# Protein WALLS ARE THIN 1 (WAT1) in Arabidopsis thaliana

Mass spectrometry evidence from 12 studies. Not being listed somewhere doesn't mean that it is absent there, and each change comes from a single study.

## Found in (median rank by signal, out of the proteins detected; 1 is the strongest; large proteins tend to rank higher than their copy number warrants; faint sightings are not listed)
- root — rank 1200 of 7100 (4 studies, 820 to 3800)
- cultured cells — rank 830 of 2800 (1 study)
- cell suspension culture — rank 1900 of 4800 (1 study)
- seedling — rank 2900 of 5000 (3 studies, 1600 to 3300)
- whole plant — rank 3100 of 4600 (1 study)

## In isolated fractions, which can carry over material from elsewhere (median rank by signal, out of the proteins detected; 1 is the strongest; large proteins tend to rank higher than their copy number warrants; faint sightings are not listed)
- root, plasma membrane — rank 460 of 4800 (1 study)
- cultured cells, clathrin-coated vesicles — rank 640 of 3400 (1 study)

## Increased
- nitrogen starvation vs control with nitrogen — Arabidopsis thaliana Col-0 plants — 3-fold (n=4)
- nitrogen starvation vs control with nitrogen, in atg5 knockout — Arabidopsis thaliana plants — 5.4-fold (n=4)
- nitrogen starvation vs control with nitrogen, in atg7 knockout — Arabidopsis thaliana plants — 2.8-fold (n=4)
- nitrogen starvation vs control with nitrogen, in atg8 nine-gene mutant — Arabidopsis thaliana plants — 4.3-fold (n=4)

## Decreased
- 24 h white light vs 0 h (etiolated) — whole seedlings of Arabidopsis thaliana Col-0 grown 3 days in the dark — 2.4-fold (n=3)
- 72 h white light vs 0 h (etiolated) — whole seedlings of Arabidopsis thaliana Col-0 grown 3 days in the dark — 2.7-fold (n=3)
- 96 h white light vs 0 h (etiolated) — whole seedlings of Arabidopsis thaliana Col-0 grown 3 days in the dark — 2.3-fold (n=3)
- carbon starvation vs control with carbon — Arabidopsis thaliana Col-0 plants — quantified only in control (n=4)
- carbon starvation vs control with carbon, in atg8 nine-gene mutant — Arabidopsis thaliana plants — quantified only in atg8 control (n=4)